PP_2306 (Lipoprotein), Pseudomonas putida

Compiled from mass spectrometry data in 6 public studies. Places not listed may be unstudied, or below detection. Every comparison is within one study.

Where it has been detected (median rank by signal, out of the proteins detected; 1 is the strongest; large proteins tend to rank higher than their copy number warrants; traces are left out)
* cultured cells — no. 1300 of 2100 (5 studies, 670 to 1300)

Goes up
* 24 h vs 8 h in tubes [Pseudomonas putida KT2440 engineered strain 2595]: 1.5-fold (n=3)
* 48 h vs 8 h in tubes [Pseudomonas putida KT2440 engineered strain 2595]: 2-fold (n=3)
* 0.2 mM NaF vs no NaF in crcB deletion [Pseudomonas putida KT2440 cells in early exponential growth]: 1.6-fold (n=3)

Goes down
* L-malate added to D-alanine vs D-alanine alone [engineered Pseudomonas putida KT2440 strain grown in M9 minimal medium]: 2.5-fold (n=3)
* 50 uM PQQ vs DMSO, start-phase culture [Pseudomonas putida KT2440 cells]: 1.9-fold (n=4)